Cavia porcellus AEBP1 (F5/8 type C domain-containing protein)

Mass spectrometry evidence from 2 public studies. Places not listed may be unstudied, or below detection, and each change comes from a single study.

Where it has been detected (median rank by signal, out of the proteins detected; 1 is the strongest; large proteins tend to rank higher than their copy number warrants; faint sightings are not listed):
  sclera: rank 330 of 6100 (1 study)
  choroid: rank 1200 of 6700 (1 study)

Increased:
  aortic constriction plus isoproterenol heart failure vs sham control — left ventricle free wall of guinea pig hearts — 1.8× (n=4)